COMMD3 (COMM domain containing 3) in Sus scrofa [A0A4X1TSS3]

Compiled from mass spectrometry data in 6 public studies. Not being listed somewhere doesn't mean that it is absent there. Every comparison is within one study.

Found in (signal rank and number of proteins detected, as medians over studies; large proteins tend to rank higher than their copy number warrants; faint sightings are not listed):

- left atrium | rank 2500 of 5200 (1 study)
- pancreatic ductal organoids | rank 3500 of 8300 (1 study)
- right atrium | rank 2800 of 5200 (1 study)
- left ventricle | rank 2800 of 5000 (1 study)
- pancreas | rank 3300 of 6500 (2 studies, 3100 to 3500)
- right ventricle | rank 3000 of 5000 (1 study)
- longissimus dorsi muscle | rank 3000 of 5100 (1 study)
- lung | rank 3800 of 6100 (1 study)